== capn2b (Calpain 2, (m/II) large subunit b), Danio rerio ==

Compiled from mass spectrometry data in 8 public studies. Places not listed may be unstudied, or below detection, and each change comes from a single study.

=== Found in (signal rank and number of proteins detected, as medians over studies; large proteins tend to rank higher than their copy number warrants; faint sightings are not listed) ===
- sperm: #120 of 4700 (1 study)
- medulla oblongata: #100 of 580 (1 study)
- tectum and habenula: #110 of 720 (1 study)
- atrium: #700 of 5300 (1 study)
- eye: #620 of 2700 (1 study)
- PAC2 cells: #960 of 6400 (1 study)
- larval trunk: #1000 of 5700 (1 study)
- ventricle: #970 of 5000 (1 study)
- embryo: #600 of 1500 (1 study)
- larva: #1500 of 6000 (1 study)